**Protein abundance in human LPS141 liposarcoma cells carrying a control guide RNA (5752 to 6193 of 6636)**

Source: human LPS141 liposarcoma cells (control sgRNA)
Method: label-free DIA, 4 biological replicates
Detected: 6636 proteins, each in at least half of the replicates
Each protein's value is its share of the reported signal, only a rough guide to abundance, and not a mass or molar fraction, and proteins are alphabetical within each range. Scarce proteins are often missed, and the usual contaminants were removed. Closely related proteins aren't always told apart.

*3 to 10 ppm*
ABTB2, Ankyrin repeat and BTB/POZ domain-containing protein 2
ADGRL2, Adhesion G protein-coupled receptor L2
AGFG2, Arf-GAP domain and FG repeat-containing protein 2
AGPAT4, 1-acyl-sn-glycerol-3-phosphate acyltransferase delta
AGPAT5, 1-acyl-sn-glycerol-3-phosphate acyltransferase epsilon
AGTPBP1, Cytosolic carboxypeptidase 1
AMER2, APC membrane recruitment protein 2
ANAPC2, Anaphase-promoting complex subunit 2
ANGEL2, Protein angel homolog 2
ANKRD52, Serine/threonine-protein phosphatase 6 regulatory ankyrin repeat subunit C
APH1A, Gamma-secretase subunit APH-1A
ARHGAP45, Rho GTPase-activating protein 45
ARHGAP9, Rho GTPase-activating protein 9
ARHGEF17, Rho guanine nucleotide exchange factor 17
ARHGEF25, Rho guanine nucleotide exchange factor 25
ASB1, Ankyrin repeat and SOCS box protein 1
ASB3, Ankyrin repeat and SOCS box protein 3
ASDURF, ASNSD1 upstream open reading frame protein
ATF3, Cyclic AMP-dependent transcription factor ATF-3
ATG4C, Cysteine protease ATG4C
ATN1, Atrophin-1
ATR, Serine/threonine-protein kinase ATR
ATRN, Attractin
AZI2, 5-azacytidine-induced protein 2
BCS1L, Mitochondrial chaperone BCS1
BICD1, Protein bicaudal D homolog 1
BIRC5, Baculoviral IAP repeat-containing protein 5
BLOC1S2, Biogenesis of lysosome-related organelles complex 1 subunit 2
BLTP1, Bridge-like lipid transfer protein family member 1
BORCS6, BLOC-1-related complex subunit 6
BRD9, Bromodomain-containing protein 9
C16orf87, UPF0547 protein C16orf87
C1GALT1, Glycoprotein-N-acetylgalactosamine 3-beta-galactosyltransferase 1
C1orf122, Uncharacterized protein C1orf122
C22orf39, Synaptic plasticity regulator PANTS
C5orf24, UPF0461 protein C5orf24
CAMKMT, Calmodulin-lysine N-methyltransferase
CASC3, Protein CASC3
CCDC167, Coiled-coil domain-containing protein 167
CCDC174, Coiled-coil domain-containing protein 174
CCDC186, Coiled-coil domain-containing protein 186
CCDC28A, Coiled-coil domain-containing protein 28A
CCDC28B, Coiled-coil domain-containing protein 28B
CCDC90B, Coiled-coil domain-containing protein 90B, mitochondrial
CCT6B, T-complex protein 1 subunit zeta-2
CDK13, Cyclin-dependent kinase 13
CDK18, Cyclin-dependent kinase 18
CDK19, Cyclin-dependent kinase 19
CDK5RAP1, Mitochondrial tRNA methylthiotransferase CDK5RAP1
CDKN1B, Cyclin-dependent kinase inhibitor 1B
CDO1, Cysteine dioxygenase type 1
CENATAC, Centrosomal AT-AC splicing factor
CENPK, Centromere protein K
CENPP, Centromere protein P
CFAP36, Cilia- and flagella-associated protein 36
CHD6, Chromodomain-helicase-DNA-binding protein 6
CHML, Rab proteins geranylgeranyltransferase component A 2
CHRAC1, Chromatin accessibility complex protein 1
CHTF8, Chromosome transmission fidelity protein 8 homolog
CINP, Cyclin-dependent kinase 2-interacting protein
CLASRP, CLK4-associating serine/arginine rich protein
CLCN6, H(+)/Cl(-) exchange transporter 6
CMC1, COX assembly mitochondrial protein homolog
CMTM4, CKLF-like MARVEL transmembrane domain-containing protein 4
CNOT4, CCR4-NOT transcription complex subunit 4
CNOT6L, CCR4-NOT transcription complex subunit 6-like
CNST, Consortin
COA4, Cytochrome c oxidase assembly factor 4 homolog, mitochondrial
COBLL1, Cordon-bleu protein-like 1
COL11A2, Collagen alpha-2(XI) chain
COL18A1, Collagen alpha-1(XVIII) chain
CORO2A, Coronin-2A
COX11, Cytochrome c oxidase assembly protein COX11, mitochondrial
CPAP, Centrosomal P4.1-associated protein
CRIM1, Cysteine-rich motor neuron 1 protein
CRISPLD1, Cysteine-rich secretory protein LCCL domain-containing 1
CRTC1, CREB-regulated transcription coactivator 1
CTNNBIP1, Beta-catenin-interacting protein 1
CWC25, Pre-mRNA-splicing factor CWC25 homolog
CXXC1, CXXC-type zinc finger protein 1
CYB5R4, Cytochrome b5 reductase 4
CYLD, Ubiquitin carboxyl-terminal hydrolase CYLD
CYTH1, Cytohesin-1
DCBLD1, Discoidin, CUB and LCCL domain-containing protein 1
DDIT3, DNA damage-inducible transcript 3 protein
DDX31, ATP-dependent DNA helicase DDX31
DENND4A, C-myc promoter-binding protein
DGKZ, Diacylglycerol kinase zeta
DHRS1, Dehydrogenase/reductase SDR family member 1
DHTKD1, 2-oxoadipate dehydrogenase complex component E1
DHX32, Putative pre-mRNA-splicing factor ATP-dependent RNA helicase DHX32
DHX34, Probable ATP-dependent RNA helicase DHX34
DIAPH3, Protein diaphanous homolog 3
DLGAP1, Disks large-associated protein 1
DNMT3A, DNA (cytosine-5)-methyltransferase 3A
DNTTIP1, Deoxynucleotidyltransferase terminal-interacting protein 1
DPY30, Protein dpy-30 homolog
DUS1L, tRNA-dihydrouridine(16/17) synthase [NAD(P)(+)]-like
EEIG2, EEIG family member 2
EMILIN2, EMILIN-2
ENGASE, Cytosolic endo-beta-N-acetylglucosaminidase
EPB41L1, Band 4.1-like protein 1
EPHB4, Ephrin type-B receptor 4
ERBB2, Receptor tyrosine-protein kinase erbB-2
ERCC6, DNA excision repair protein ERCC-6
ESS2, Splicing factor ESS-2 homolog
ETNK1, Ethanolamine kinase 1
ETNK2, Ethanolamine kinase 2
ETV3, ETS translocation variant 3
EVI2B, Protein EVI2B
EVI5, Ecotropic viral integration site 5 protein homolog
EXTL3, Exostosin-like 3
F2R, Proteinase-activated receptor 1
FAAP100, Fanconi anemia core complex-associated protein 100
FAIM, Fas apoptotic inhibitory molecule 1
FAM111A, Serine protease FAM111A
FAM184A, Protein FAM184A
FAM43A, Protein FAM43A
FAM83D, Protein FAM83D
FIGNL1, Fidgetin-like protein 1
FKBP11, Peptidyl-prolyl cis-trans isomerase FKBP11
FLVCR1, Choline/ethanolamine transporter FLVCR1
FMO5, Flavin-containing monooxygenase 5
FPGT, Fucose-1-phosphate guanylyltransferase
FYTTD1, UAP56-interacting factor
GALNT6, Polypeptide N-acetylgalactosaminyltransferase 6
GARRE1, Granule associated Rac and RHOG effector protein 1
GAS2L3, GAS2-like protein 3
GGPS1, Geranylgeranyl pyrophosphate synthase
GLI2, Zinc finger protein GLI2
GNA14/GNA11/GNAQ, Guanine nucleotide-binding protein subunit alpha-14
GPC1, Glypican-1
GPR108, Protein GPR108
GPSM1, G-protein-signaling modulator 1
GPSM2, G-protein-signaling modulator 2
GPT2, Alanine aminotransferase 2
GRAMD1A, Protein Aster-A
GRB10, Growth factor receptor-bound protein 10
GTF2H3, General transcription factor IIH subunit 3
H2BC3, Histone H2B type 1-B
HAUS1, HAUS augmin-like complex subunit 1
HAUS3, HAUS augmin-like complex subunit 3
HBEGF, Proheparin-binding EGF-like growth factor
HIRA, Protein HIRA
HLA-DRB1, HLA class II histocompatibility antigen, DRB1 beta chain
HLA-F, HLA class I histocompatibility antigen, alpha chain F
HMGXB4, HMG domain-containing protein 4
HNMT, Histamine N-methyltransferase
HPCAL4, Hippocalcin-like protein 4
HSD17B7, 3-keto-steroid reductase/17-beta-hydroxysteroid dehydrogenase 7
IFT20, Intraflagellar transport protein 20 homolog
IL10RB, Interleukin-10 receptor subunit beta
IL1B, Interleukin-1 beta
INIP, SOSS complex subunit C
INTS8, Integrator complex subunit 8
INTS9, Integrator complex subunit 9
IQCJ-SCHIP1/SCHIP1, IQCJ-SCHIP1 readthrough transcript protein
IQSEC1, IQ motif and SEC7 domain-containing protein 1
ITFG1, T-cell immunomodulatory protein
JAK3, Tyrosine-protein kinase JAK3
JPH1, Junctophilin-1
KANSL2, KAT8 regulatory NSL complex subunit 2
KANSL3, KAT8 regulatory NSL complex subunit 3
KCNMA1, Calcium-activated potassium channel subunit alpha-1
KCTD5, BTB/POZ domain-containing protein KCTD5
KDM4B, Lysine-specific demethylase 4B
KDM6A, Lysine-specific demethylase 6A
KIF1C, Kinesin-like protein KIF1C
KIF5C, Kinesin heavy chain isoform 5C
KLC3, Kinesin light chain 3
KLHDC3, Kelch domain-containing protein 3
KLHL11, Kelch-like protein 11
KLHL42, Kelch-like protein 42
KLHL7, Kelch-like protein 7
LAMA3, Laminin subunit alpha-3
LIN37, Protein lin-37 homolog
LMBRD1, Lysosomal cobalamin transport escort protein LMBD1
LRIF1, Ligand-dependent nuclear receptor-interacting factor 1
LRIG1, Leucine-rich repeats and immunoglobulin-like domains protein 1
LRRK1, Leucine-rich repeat serine/threonine-protein kinase 1
LRSAM1, E3 ubiquitin-protein ligase LRSAM1
LSM14B, Protein LSM14 homolog B
LYRM4, LYR motif-containing protein 4
MAD2L1BP, MAD2L1-binding protein
MAN2B2, Epididymis-specific alpha-mannosidase
MBTD1, MBT domain-containing protein 1
MCL1, Induced myeloid leukemia cell differentiation protein Mcl-1
MCUR1, Mitochondrial calcium uniporter regulator 1
MDFIC, MyoD family inhibitor domain-containing protein
MED13, Mediator of RNA polymerase II transcription subunit 13
MED13L, Mediator of RNA polymerase II transcription subunit 13-like
MED16, Mediator of RNA polymerase II transcription subunit 16
MED29, Mediator of RNA polymerase II transcription subunit 29
METTL15, 12S rRNA N(4)-cytidine methyltransferase METTL15
METTL17, Ribosome assembly protein METTL17, mitochondrial
METTL26, Methyltransferase-like 26
MEX3D, RNA-binding protein MEX3D
MFF, Mitochondrial fission factor
MFN1, Mitofusin-1
MGAT1, Alpha-1,3-mannosyl-glycoprotein 2-beta-N-acetylglucosaminyltransferase
MGRN1, E3 ubiquitin-protein ligase MGRN1
MIB1, E3 ubiquitin-protein ligase MIB1
MICA, MHC class I polypeptide-related sequence A
MND1, Meiotic nuclear division protein 1 homolog
MROH1, Maestro heat-like repeat-containing protein family member 1
MRPL33, Large ribosomal subunit protein bL33m
MRPS10, Small ribosomal subunit protein uS10m
MT-CYB, Cytochrome b
MT-ND5, NADH-ubiquinone oxidoreductase chain 5
MTCL3, Microtubule cross-linking factor 3
MTFR1L, Mitochondrial fission regulator 1-like
MTM1, Myotubularin
MTMR10, Myotubularin-related protein 10
MTRES1, Mitochondrial transcription rescue factor 1
MTSS2, Protein MTSS 2
MUTYH, Adenine DNA glycosylase
MYO19, Unconventional myosin-XIX
NAA38, N-alpha-acetyltransferase 38, NatC auxiliary subunit
NAGPA, N-acetylglucosamine-1-phosphodiester alpha-N-acetylglucosaminidase
NAV1, Neuron navigator 1
NDUFA7, NADH dehydrogenase [ubiquinone] 1 alpha subcomplex subunit 7
NEFL, Neurofilament light polypeptide
NEIL2, Endonuclease 8-like 2
NEK1, Serine/threonine-protein kinase Nek1
NEK6, Serine/threonine-protein kinase Nek6
NEURL4, Neuralized-like protein 4
NFASC, Neurofascin
NFATC1/NFATC3/NFATC4, Nuclear factor of activated T-cells, cytoplasmic 1
NFATC4, Nuclear factor of activated T-cells, cytoplasmic 4
NFIX, Nuclear factor 1 X-type
NFXL1, NF-X1-type zinc finger protein NFXL1
NID2, Nidogen-2
NSUN6, tRNA (cytosine(72)-C(5))-methyltransferase NSUN6
NTAQ1, Protein N-terminal glutamine amidohydrolase
NUDT4, Diphosphoinositol polyphosphate phosphohydrolase 2
NUDT8, Mitochondrial coenzyme A diphosphatase NUDT8
OCC1, Overexpressed in colon carcinoma 1 protein
OPHN1, Oligophrenin-1
OSBPL5, Oxysterol-binding protein-related protein 5
OSMR, Oncostatin-M-specific receptor subunit beta
OTUD3, OTU domain-containing protein 3
OXNAD1, Oxidoreductase NAD-binding domain-containing protein 1
PAFAH2, Platelet-activating factor acetylhydrolase 2, cytoplasmic
PAG1, Phosphoprotein associated with glycosphingolipid-enriched microdomains 1
PAGR1, PAXIP1-associated glutamate-rich protein 1
PALMD, Palmdelphin
PARVB, Beta-parvin
PCBP4, Poly(rC)-binding protein 4
PCLAF, PCNA-associated factor
PDSS1, All trans-polyprenyl-diphosphate synthase PDSS1
PHC3, Polyhomeotic-like protein 3
PHRF1, PHD and RING finger domain-containing protein 1
PHYH, Phytanoyl-CoA dioxygenase, peroxisomal
PI4KB, Phosphatidylinositol 4-kinase beta
PIK3CB, Phosphatidylinositol 4,5-bisphosphate 3-kinase catalytic subunit beta isoform
PIKFYVE, 1-phosphatidylinositol 3-phosphate 5-kinase
PIP4P1, Type 1 phosphatidylinositol 4,5-bisphosphate 4-phosphatase
PLCD1, 1-phosphatidylinositol 4,5-bisphosphate phosphodiesterase delta-1
PLEKHA3, Pleckstrin homology domain-containing family A member 3
PLIN2, Perilipin-2
PMAIP1, Phorbol-12-myristate-13-acetate-induced protein 1
PMS2, Mismatch repair endonuclease PMS2
POM121C, Nuclear envelope pore membrane protein POM 121C
POMGNT1, Protein O-linked-mannose beta-1,2-N-acetylglucosaminyltransferase 1
POP7, Ribonuclease P protein subunit p20
PPIP5K1, Inositol hexakisphosphate and diphosphoinositol-pentakisphosphate kinase 1
PPM1E, Protein phosphatase 1E
PPOX, Protoporphyrinogen oxidase
PPP2R3A, Serine/threonine-protein phosphatase 2A regulatory subunit B'' subunit alpha
PPT2, Lysosomal thioesterase PPT2
PRDM2, PR domain zinc finger protein 2
PRKAB2, 5'-AMP-activated protein kinase subunit beta-2
PRKCE, Protein kinase C epsilon type
PRKCZ, Protein kinase C zeta type
PRR12, Proline-rich protein 12
PRSS23, Serine protease 23
PSMC3IP, Homologous-pairing protein 2 homolog
PTEN, Phosphatidylinositol 3,4,5-trisphosphate 3-phosphatase and dual-specificity protein phosphatase PTEN
PTPN13, Tyrosine-protein phosphatase non-receptor type 13
PTPRF, Receptor-type tyrosine-protein phosphatase F
PTS, 6-pyruvoyl tetrahydrobiopterin synthase
PWWP2A, PWWP domain-containing protein 2A
R3HDM4, R3H domain-containing protein 4
RAB3IL1, Guanine nucleotide exchange factor for Rab-3A
RAD9A, Cell cycle checkpoint control protein RAD9A
RALGAPA2, Ral GTPase-activating protein subunit alpha-2
RAP1GAP, Rap1 GTPase-activating protein 1
RAP2C, Ras-related protein Rap-2c
RASA2, Ras GTPase-activating protein 2
RASSF2, Ras association domain-containing protein 2
RBKS, Ribokinase
RBL2, Retinoblastoma-like protein 2
RBM45, RNA-binding protein 45
RCSD1, CapZ-interacting protein
REEP1, Receptor expression-enhancing protein 1
RELCH, RAB11-binding protein RELCH
RGPD5, RANBP2-like and GRIP domain-containing protein 5/6
RGS3, Regulator of G-protein signaling 3
RHBDF2, Inactive rhomboid protein 2
RILPL1, RILP-like protein 1
RILPL2, RILP-like protein 2
RIMOC1, RAB7A-interacting MON1-CCZ1 complex subunit 1
RIN3, Ras and Rab interactor 3
RLIG1, RNA ligase 1
RLIM, E3 ubiquitin-protein ligase RLIM
RMDN2, Regulator of microtubule dynamics protein 2
RNASET2, Ribonuclease T2
RNF10, E3 ubiquitin-protein ligase RNF10
RNF13, E3 ubiquitin-protein ligase RNF13
RNF170, E3 ubiquitin-protein ligase RNF170
RNF25, E3 ubiquitin-protein ligase RNF25
RNF31, E3 ubiquitin-protein ligase RNF31
RNF5, E3 ubiquitin-protein ligase RNF5
ROR1, Inactive tyrosine-protein kinase transmembrane receptor ROR1
RP9, Retinitis pigmentosa 9 protein
RPAP2, Putative RNA polymerase II subunit B1 CTD phosphatase RPAP2
RPS4Y1, Small ribosomal subunit protein eS4, Y isoform 1
RTTN, Rotatin
RUSC2, AP-4 complex accessory subunit RUSC2
RWDD2B, RWD domain-containing protein 2B
RWDD3, RWD domain-containing protein 3
SAV1, Protein salvador homolog 1
SCAP, Sterol regulatory element-binding protein cleavage-activating protein
SCARA3, Scavenger receptor class A member 3
SCLT1, Sodium channel and clathrin linker 1
SCRN3, Secernin-3
SEC14L1, SEC14-like protein 1
SELENOK, Selenoprotein K
SEMA4C, Semaphorin-4C
SERPINA3, Alpha-1-antichymotrypsin
SETD1A, Histone-lysine N-methyltransferase SETD1A
SGK3, Serine/threonine-protein kinase Sgk3
SH2B3, SH2B adapter protein 3
SH2D5, SH2 domain-containing protein 5
SH3BP5L, SH3 domain-binding protein 5-like
SH3RF3, E3 ubiquitin-protein ligase SH3RF3
SHROOM2, Protein Shroom2
SIRT6, NAD-dependent protein deacylase sirtuin-6
SKA3, Spindle and kinetochore-associated protein 3
SLC20A2, Sodium-dependent phosphate transporter 2
SLC2A13, Proton myo-inositol cotransporter
SLC35A1, CMP-sialic acid transporter
SLC35E1, Solute carrier family 35 member E1
SLC38A10, Solute carrier family 38 member 10
SLC6A17, Sodium-dependent neutral amino acid transporter SLC6A17
SLC7A11, Cystine/glutamate transporter
SMURF2, E3 ubiquitin-protein ligase SMURF2
SNAP25, Synaptosomal-associated protein 25
SNRNP35, U11/U12 small nuclear ribonucleoprotein 35 kDa protein
SNX11, Sorting nexin-11
SNX24, Sorting nexin-24
SOX13, Transcription factor SOX-13
SP110, Sp110 nuclear body protein
SPHK1, Sphingosine kinase 1
SPOP, Speckle-type POZ protein
SPTBN2, Spectrin beta chain, non-erythrocytic 2
SREBF2, Sterol regulatory element-binding protein 2
SSH1, Protein phosphatase Slingshot homolog 1
ST7L, Suppressor of tumorigenicity 7 protein-like
STAP2, Signal-transducing adaptor protein 2
STK11, Serine/threonine-protein kinase STK11
STX2, Syntaxin-2
SULT1C2, Sulfotransferase 1C2
SUOX, Sulfite oxidase, mitochondrial
SYN2, Synapsin-2
TAB2, TGF-beta-activated kinase 1 and MAP3K7-binding protein 2
TACC2, Transforming acidic coiled-coil-containing protein 2
TAF10, Transcription initiation factor TFIID subunit 10
TAF5L, TAF5-like RNA polymerase II p300/CBP-associated factor-associated factor 65 kDa subunit 5L
TAMM41, Phosphatidate cytidylyltransferase, mitochondrial
TBC1D8, TBC1 domain family member 8
TBX15, T-box transcription factor TBX15
TBX18, T-box transcription factor TBX18
TBX3, T-box transcription factor TBX3
TCP11L1, T-complex protein 11-like protein 1
TDRD7, Tudor domain-containing protein 7
TECPR2, Tectonin beta-propeller repeat-containing protein 2
TENT4B, Terminal nucleotidyltransferase 4B
TEPSIN, AP-4 complex accessory subunit Tepsin
TFE3, Transcription factor E3
TFPI, Tissue factor pathway inhibitor
TFPT, TCF3 fusion partner
TGFBI, Transforming growth factor-beta-induced protein ig-h3
THNSL1, Threonine synthase-like 1
THTPA, Thiamine-triphosphatase
TLE1, Transducin-like enhancer protein 1
TLK1, Serine/threonine-protein kinase tousled-like 1
TMCO6, Transmembrane and coiled-coil domain-containing protein 6
TMEM161A, Transmembrane protein 161A
TMEM259, Membralin
TMEM39B, Transmembrane protein 39B
TMOD1, Tropomodulin-1
TMPPE, Transmembrane protein with metallophosphoesterase domain
TMUB2, Transmembrane and ubiquitin-like domain-containing protein 2
TNS1, Tensin-1
TOP3A, DNA topoisomerase 3-alpha
TRAF6, TNF receptor-associated factor 6
TRAF7, E3 ubiquitin-protein ligase TRAF7
TREX2, Three prime repair exonuclease 2
TRIM26, Tripartite motif-containing protein 26
TRIM38, E3 ubiquitin-protein ligase TRIM38
TRIM41, E3 ubiquitin-protein ligase TRIM41
TSC1, Hamartin
TSC22D4, TSC22 domain family protein 4
TTC3, E3 ubiquitin-protein ligase TTC3
TTF1, Transcription termination factor 1
TTYH3, Protein tweety homolog 3
TXLNG, Gamma-taxilin
UBE3D, E3 ubiquitin-protein ligase E3D
UBXN8, UBX domain-containing protein 8
ULBP3/ULBP1, UL16-binding protein 3
USP34, Ubiquitin carboxyl-terminal hydrolase 34
USP40, Ubiquitin carboxyl-terminal hydrolase 40
VEZT, Vezatin
VPS50, Syndetin
VRK2, Serine/threonine-protein kinase VRK2
VRK3, Serine/threonine-protein kinase VRK3
VWA5A, von Willebrand factor A domain-containing protein 5A
WASHC2C, WASH complex subunit 2C
WDCP, WD repeat and coiled-coil-containing protein
WDR13, WD repeat-containing protein 13
WDR37, WD repeat-containing protein 37
WWOX, WW domain-containing oxidoreductase
WWP1, NEDD4-like E3 ubiquitin-protein ligase WWP1
YBEY, Endoribonuclease YbeY
YEATS2, YEATS domain-containing protein 2
YEATS4, YEATS domain-containing protein 4
ZBTB33, Transcriptional regulator Kaiso
ZDHHC6, Palmitoyltransferase ZDHHC6
ZEB1, Zinc finger E-box-binding homeobox 1
ZFP64, Zinc finger protein 64
ZNF217, Zinc finger protein 217
ZNF318, Zinc finger protein 318
ZNF362, Zinc finger protein 362
ZNF365, Protein ZNF365
ZNF395, Zinc finger protein 395
ZNF521, Zinc finger protein 521
ZNF652, Zinc finger protein 652
ZNF740, Zinc finger protein 740
ZNF768, Zinc finger protein 768
ZNF830, Zinc finger protein 830
ZNHIT6, Box C/D snoRNA protein 1